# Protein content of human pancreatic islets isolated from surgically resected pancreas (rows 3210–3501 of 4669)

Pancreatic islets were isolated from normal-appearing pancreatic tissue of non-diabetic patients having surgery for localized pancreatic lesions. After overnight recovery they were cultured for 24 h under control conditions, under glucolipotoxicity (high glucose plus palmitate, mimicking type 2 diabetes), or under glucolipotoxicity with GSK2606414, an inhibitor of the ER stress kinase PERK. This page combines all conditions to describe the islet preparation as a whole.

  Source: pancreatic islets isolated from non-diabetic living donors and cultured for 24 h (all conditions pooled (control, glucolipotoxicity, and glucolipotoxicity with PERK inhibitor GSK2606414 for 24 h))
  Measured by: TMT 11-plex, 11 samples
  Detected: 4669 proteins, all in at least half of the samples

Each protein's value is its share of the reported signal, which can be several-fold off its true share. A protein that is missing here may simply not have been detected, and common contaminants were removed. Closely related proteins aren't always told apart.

gene,protein,amount (ppm)
SNAP29,Synaptosomal-associated protein 29,33
DERL1,Derlin-1,33
TMF1,TATA element modulatory factor,33
NUP43,Nucleoporin Nup43,33
RAB22A,Ras-related protein Rab-22A,33
WDR12,Ribosome biogenesis protein WDR12,33
DDX56,Probable ATP-dependent RNA helicase DDX56,33
MAP3K2,Mitogen-activated protein kinase kinase kinase 2,33
DDI2,Protein DDI1 homolog 2,33
FOXRED1,FAD dependent oxidoreductase domain containing 1,33
ABRAXAS2,BRISC complex subunit Abraxas 2,33
SNX15,Sorting nexin-15,33
PAK4,Serine/threonine-protein kinase PAK 4,33
MDN1,Midasin,33
ENO2,Gamma-enolase,33
PPFIBP1,Liprin-beta-1,33
SORBS3,Vinexin,33
LSM12,Protein LSM12,33
PAK1IP1,p21-activated protein kinase-interacting protein 1,33
MRPL58,Large ribosomal subunit protein mL62,33
GRWD1,Glutamate-rich WD repeat-containing protein 1,33
FASTKD2,"FAST kinase domain-containing protein 2, mitochondrial",33
DNAAF5,Dynein axonemal assembly factor 5,33
QKI,KH domain-containing RNA-binding protein QKI,33
RBM34,RNA-binding protein 34,33
CHTOP,Chromatin target of PRMT1 protein,32
SHMT1,"Serine hydroxymethyltransferase, cytosolic",32
CDKN2C,Cyclin-dependent kinase 4 inhibitor C,32
CD46,Membrane cofactor protein,32
NDUFB5,"NADH dehydrogenase [ubiquinone] 1 beta subcomplex subunit 5, mitochondrial",32
LDLR,Low density lipoprotein receptor,32
DENND4C,DENN domain-containing protein 4C,32
IDUA,Alpha-L-iduronidase,32
MTHFS,5-formyltetrahydrofolate cyclo-ligase,32
NHERF2,Na(+)/H(+) exchange regulatory cofactor NHE-RF2,32
ACOT13,Acyl-coenzyme A thioesterase 13,32
COL6A6,Collagen alpha-6(VI) chain,32
SPAG1,Sperm-associated antigen 1,32
MECR,"Enoyl-[acyl-carrier-protein] reductase, mitochondrial",32
MRPL55,Large ribosomal subunit protein mL55,32
ILKAP,Integrin-linked kinase-associated serine/threonine phosphatase 2C,32
CHUK,Inhibitor of nuclear factor kappa-B kinase subunit alpha,32
TPBG,Trophoblast glycoprotein,32
PHLDB1,Pleckstrin homology-like domain family B member 1,32
TOLLIP,Toll-interacting protein,32
KIFBP,KIF-binding protein,32
RIC8B,Synembryn,32
NOP14,Nucleolar protein 14,32
ABR,Active breakpoint cluster region-related protein,32
FUCA1,Tissue alpha-L-fucosidase,32
CRTAP,Cartilage-associated protein,32
TTC7A,Tetratricopeptide repeat protein 7A,32
B4GAT1,"Beta-1,4-glucuronyltransferase 1",32
HSDL1,Inactive hydroxysteroid dehydrogenase-like protein 1,32
RSBN1,Lysine-specific demethylase 9,32
WDR77,Methylosome protein WDR77,32
SORL1,Sortilin-related receptor,32
GOSR2,Golgi SNAP receptor complex member 2,32
DCAKD,Dephospho-CoA kinase domain-containing protein,32
POLR3A,DNA-directed RNA polymerase III subunit RPC1,32
XIAP,E3 ubiquitin-protein ligase XIAP,32
MED20,Mediator of RNA polymerase II transcription subunit 20,32
RXRB,Retinoic acid receptor RXR-beta,32
IGHG2,Immunoglobulin heavy constant gamma 2,32
XPC,DNA repair protein complementing XP-C cells,32
CDKAL1,Threonylcarbamoyladenosine tRNA methylthiotransferase,32
GOSR1,Golgi SNAP receptor complex member 1,32
MTRES1,Mitochondrial transcription rescue factor 1,32
PPFIA1,PTPRF interacting protein alpha 1,32
USP8,Ubiquitin carboxyl-terminal hydrolase 8,32
NPNT,Nephronectin,32
NBEAL2,Neurobeachin-like protein 2,32
A0A1W2PRB8,Cofactor required for Sp1 transcriptional activation subunit 6,32
CYP3A5,Cytochrome P450 3A5,32
RAD23A,UV excision repair protein RAD23 homolog A,31
FN3K,Fructosamine-3-kinase,31
WAPL,Wings apart-like protein homolog,31
ARMC1,Armadillo repeat-containing protein 1,31
NAPRT,Nicotinate phosphoribosyltransferase,31
DNAJC17,DnaJ homolog subfamily C member 17,31
CYP7B1,Cytochrome P450 7B1,31
WARS2,"Tryptophan--tRNA ligase, mitochondrial",31
MICU1,Mitochondrial calcium uptake 1,31
SPECC1L,Cytospin-A,31
RBFOX1,RNA binding fox-1 homolog 1,31
APIP,Methylthioribulose-1-phosphate dehydratase,31
ATXN2,Ataxin-2,31
MRPL39,Large ribosomal subunit protein mL39,31
C2CD5,C2 domain-containing protein 5,31
POMP,Proteasome maturation protein,31
PARN,Poly(A)-specific ribonuclease PARN,31
CETN3,Centrin 3,31
S100A14,Protein S100-A14,31
DDX60,Probable ATP-dependent RNA helicase DDX60,31
SMAP1,Stromal membrane-associated protein 1,31
ANAPC5,Anaphase-promoting complex subunit 5,31
GCC1,GRIP and coiled-coil domain-containing protein 1,31
RPS6KA1,Ribosomal protein S6 kinase alpha-1,31
PTPRA,Receptor-type tyrosine-protein phosphatase alpha,31
SLC1A4,Neutral amino acid transporter A,31
CUTC,Copper homeostasis protein cutC homolog,31
ZC3H14,Zinc finger CCCH domain-containing protein 14,31
CSTF1,Cleavage stimulation factor subunit 1,31
TF,Serotransferrin,31
REG3G,Regenerating islet-derived protein 3-gamma,31
CRKL,Crk-like protein,31
FGG,Fibrinogen gamma chain,31
NAA10,N-alpha-acetyltransferase 10,31
RIPK1,Receptor-interacting serine/threonine-protein kinase 1,31
TRAPPC5,Trafficking protein particle complex subunit 5,31
CDKN2AIP,CDKN2A-interacting protein,31
CDK2,Cyclin dependent kinase 2,31
SMARCA1,SMARCA1 protein,31
LYAR,Cell growth-regulating nucleolar protein,31
SRRM1,Serine and arginine repetitive matrix 1,31
LRG1,Leucine-rich alpha-2-glycoprotein,30
MRPL13,Large ribosomal subunit protein uL13m,30
S100A16,Protein S100-A16,30
BLOC1S5,Biogenesis of lysosome-related organelles complex 1 subunit 5,30
VTA1,Vacuolar protein sorting-associated protein VTA1 homolog,30
GFM2,"Ribosome-releasing factor 2, mitochondrial",30
EPM2AIP1,EPM2A-interacting protein 1,30
XPNPEP3,Xaa-Pro aminopeptidase 3,30
CADPS2,Calcium-dependent secretion activator 2,30
ATP6V1F,V-type proton ATPase subunit F,30
POLR1C,DNA-directed RNA polymerases I and III subunit RPAC1,30
PPP6C,Serine/threonine-protein phosphatase 6 catalytic subunit,30
JTB,Protein JTB,30
CNOT3,CCR4-NOT transcription complex subunit 3,30
PSPH,Phosphoserine phosphatase,30
PPP2R5C,Serine/threonine-protein phosphatase 2A 56 kDa regulatory subunit,30
OXA1L,OXA1L mitochondrial inner membrane protein,30
LMF1,Lipase maturation factor 1,30
A0A2R8Y3M9,Complement factor I,30
PPP2R5A,Serine/threonine-protein phosphatase 2A 56 kDa regulatory subunit alpha isoform,30
GPKOW,G-patch domain and KOW motifs-containing protein,30
LACTB2,Endoribonuclease LACTB2,30
ELMO2,Engulfment and cell motility protein 2,30
STRN3,Striatin-3,30
CHD1,Chromodomain-helicase-DNA-binding protein 1,30
SFXN2,Sideroflexin-2,30
CHMP7,Charged multivesicular body protein 7,30
ARRDC3,Arrestin domain-containing protein 3,30
TOR1AIP2,Torsin-1A-interacting protein 2,30
WDR46,WD repeat-containing protein 46,30
FBP2,"Fructose-1,6-bisphosphatase isozyme 2",30
NEU1,Sialidase-1,30
PHC2,Polyhomeotic-like protein 2,30
CDC16,Cell division cycle protein 16 homolog,30
HMBS,Porphobilinogen deaminase,30
DYM,Dymeclin,30
TACO1,Translational activator of cytochrome c oxidase 1,30
RABEPK,Rab9 effector protein with kelch motifs,30
GLTP,Glycolipid transfer protein,30
HNRNPLL,Heterogeneous nuclear ribonucleoprotein L-like,30
DPF2,Zinc finger protein ubi-d4,30
UCK2,Uridine-cytidine kinase 2,30
EDEM3,"alpha-1,2-Mannosidase",30
TRAPPC11,Trafficking protein particle complex subunit 11,30
METTL14,N(6)-adenosine-methyltransferase non-catalytic subunit METTL14,29
RALBP1,RalA-binding protein 1,29
TRAPPC8,Trafficking protein particle complex subunit 8,29
LRCH3,DISP complex protein LRCH3,29
DMAC2L,"ATP synthase subunit s, mitochondrial",29
OTULIN,Ubiquitin thioesterase otulin,29
NRDC,Nardilysin,29
RNF214,RING finger protein 214,29
MIB1,E3 ubiquitin-protein ligase MIB1,29
NUP153,Nuclear pore complex protein Nup153,29
CASP4,Caspase-4,29
WDR33,pre-mRNA 3' end processing protein WDR33,29
PAFAH2,"Platelet-activating factor acetylhydrolase 2, cytoplasmic",29
VAMP8,Vesicle-associated membrane protein 8,29
PPP2R5E,Serine/threonine-protein phosphatase 2A 56 kDa regulatory subunit epsilon isoform,29
LRATD2,Protein LRATD2,29
RFC4,Replication factor C subunit 4,29
WDR13,WD repeat-containing protein 13,29
VPS35L,VPS35 endosomal protein-sorting factor-like,29
HERC4,Probable E3 ubiquitin-protein ligase HERC4,29
MCU,"Calcium uniporter protein, mitochondrial",29
SNX18,Sorting nexin-18,29
SFN,14-3-3 protein sigma,29
MIX23,Protein MIX23,29
EPS8L1,Epidermal growth factor receptor kinase substrate 8-like protein 1,29
WDR70,WD repeat-containing protein 70,29
ADCK1,AarF domain-containing protein kinase 1,29
AP3S1,AP-3 complex subunit sigma-1,29
ATP8A1,Phospholipid-transporting ATPase IA,29
TBC1D10A,TBC1 domain family member 10A,29
UBE2G1,Ubiquitin-conjugating enzyme E2 G1,29
TIMM21,Mitochondrial import inner membrane translocase subunit Tim21,29
TOR1B,Torsin-1B,29
NDUFAF3,NADH dehydrogenase [ubiquinone] 1 alpha subcomplex assembly factor 3,29
RPRD1A,Regulation of nuclear pre-mRNA domain-containing protein 1A,29
SCO2,"Protein SCO2 homolog, mitochondrial",29
PTBP3,Polypyrimidine tract-binding protein 3,29
STK10,Serine/threonine-protein kinase 10,29
EXOSC7,Exosome complex component RRP42,29
SRPK2,SRSF protein kinase 2,28
FGFBP1,Fibroblast growth factor-binding protein 1,28
PTDSS2,Phosphatidylserine synthase 2,28
K7EMT4,NADH dehydrogenase [ubiquinone] 1 alpha subcomplex subunit 11,28
POP1,Ribonucleases P/MRP protein subunit POP1,28
INTS5,Integrator complex subunit 5,28
PITPNM1,Membrane-associated phosphatidylinositol transfer protein 1,28
PLAUR,Urokinase plasminogen activator surface receptor,28
SRSF11,Serine and arginine rich splicing factor 11,28
PLA2G15,Lysosomal phospholipase A and acyltransferase,28
SF3A2,Splicing factor 3A subunit 2,28
SART1,U4/U6.U5 tri-snRNP-associated protein 1,28
INTS7,Integrator complex subunit 7,28
FCHO2,F-BAR domain only protein 2,28
TFPI2,Tissue factor pathway inhibitor,28
ABHD3,Phospholipase ABHD3,28
RCC1L,RCC1-like G exchanging factor-like protein,28
PAIP1,Polyadenylate-binding protein-interacting protein 1,28
AASDHPPT,L-aminoadipate-semialdehyde dehydrogenase-phosphopantetheinyl transferase,28
PPP1R9A,Neurabin-1,28
FPGT,Fucose-1-phosphate guanylyltransferase,28
FGGY,FGGY carbohydrate kinase domain-containing protein,28
C5,Complement C5,28
USP34,Ubiquitin carboxyl-terminal hydrolase 34,28
A2M,Alpha-2-macroglobulin,28
MPI,Mannose-6-phosphate isomerase,27
LCN2,Lipocalin 2,27
ERBIN,Erbb2 interacting protein,27
TIMMDC1,"Complex I assembly factor TIMMDC1, mitochondrial",27
SMAD2,Mothers against decapentaplegic homolog 2,27
GGPS1,Geranylgeranyl pyrophosphate synthase,27
DMAP1,DNA methyltransferase 1-associated protein 1,27
FADD,FAS-associated death domain protein,27
TTC19,"Tetratricopeptide repeat protein 19, mitochondrial",27
ZFP36L1,mRNA decay activator protein ZFP36L1,27
INPP5K,Inositol polyphosphate 5-phosphatase K,27
P4HA2,Prolyl 4-hydroxylase subunit alpha-2,27
FARP2,"FERM, ARHGEF and pleckstrin domain-containing protein 2",27
TRIT1,tRNA dimethylallyltransferase,27
UBAP2L,Ubiquitin-associated protein 2-like,27
ALDOB,Fructose-bisphosphate aldolase B,27
FAM185A,Protein FAM185A,27
AAK1,AP2 associated kinase 1,27
HSPA12B,Heat shock 70 kDa protein 12B,27
AP5Z1,AP-5 complex subunit zeta-1,27
BTBD2,BTB/POZ domain-containing protein 2,27
IRAK4,Interleukin-1 receptor-associated kinase 4,27
RAVER1,"Ribonucleoprotein, PTB binding 1",27
NUP62,Nuclear pore glycoprotein p62,27
NUP58,Nucleoporin p58/p45,27
PPHLN1,Periphilin-1,27
POLR1A,DNA-directed RNA polymerase I subunit RPA1,27
ADPGK,ADP-dependent glucokinase,27
NFIA,Nuclear factor 1,27
SIN3A,Paired amphipathic helix protein Sin3a,27
HLA-DQB1,"HLA class II histocompatibility antigen, DQ beta 1 chain",27
ARL1,ADP ribosylation factor like GTPase 1,27
PAPOLA,Poly(A) polymerase alpha,27
QSOX1,Sulfhydryl oxidase 1,27
GGCX,Vitamin K-dependent gamma-carboxylase,27
FXN,"Frataxin, mitochondrial",27
EHBP1,EH domain-binding protein 1,27
FAM114A2,Protein FAM114A2,27
LRRC1,Leucine-rich repeat-containing protein 1,27
SAR1B,Small COPII coat GTPase SAR1B,27
NTN4,Netrin-4,27
PPP4R1,Serine/threonine-protein phosphatase 4 regulatory subunit 1,27
AKT1,non-specific serine/threonine protein kinase,27
SRBD1,S1 RNA-binding domain-containing protein 1,27
MYO5A,Unconventional myosin-Va,27
SPPL2A,Signal peptide peptidase-like 2A,27
RNMT,mRNA cap guanine-N(7) methyltransferase,27
WASH2P,WAS protein family homolog 2,27
CHP1,Calcineurin B homologous protein 1,27
USP11,Ubiquitin carboxyl-terminal hydrolase 11,27
SDSL,Serine dehydratase-like,27
HOMER2,Homer protein homolog 2,27
MIOS,GATOR2 complex protein MIOS,27
XRCC4,DNA repair protein XRCC4,27
RBM28,RNA-binding protein 28,27
H1-3,Histone H1.3,27
TNC,Tenascin,27
MSH3,DNA mismatch repair protein Msh3,27
HMGA2,High mobility group AT-hook 2,27
SLC43A1,Large neutral amino acids transporter small subunit 3,26
SH3RF1,E3 ubiquitin-protein ligase SH3RF1,26
HSPBP1,Hsp70-binding protein 1,26
RANBP3,Ran-binding protein 3,26
SLC34A2,Sodium-dependent phosphate transport protein 2B,26
SPECC1,Cytospin-B,26
ASPSCR1,Tether containing UBX domain for GLUT4,26
NUP35,Nucleoporin NUP35,26
MAP4K5,Mitogen-activated protein kinase kinase kinase kinase 5,26
MRPL46,Large ribosomal subunit protein mL46,26